== Canis lupus PDHX (Dihydrolipoamide acetyltransferase component of pyruvate dehydrogenase complex) ==

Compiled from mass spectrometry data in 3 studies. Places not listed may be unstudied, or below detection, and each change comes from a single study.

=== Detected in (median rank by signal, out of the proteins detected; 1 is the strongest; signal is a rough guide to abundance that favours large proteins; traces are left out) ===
MDCK cells (Canis lupus familiaris with Influenza A virus): #860 of 1300 (1 study)
SI-6 cells (Canis lupus familiaris with Influenza A virus): #920 of 1300 (1 study)
endothelial colony-forming cells: #3900 of 7200 (1 study)

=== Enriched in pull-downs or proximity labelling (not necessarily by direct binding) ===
anti-GFP pull-downs from MDCK-C7 cells expressing tagged human claudins or GFP | claudin 14 pull-down vs GFP alone | 2.2-fold (n=4)
anti-GFP pull-downs from MDCK-C7 cells expressing tagged human claudins or GFP | claudin 9 pull-down vs GFP alone | 2.4-fold (n=4)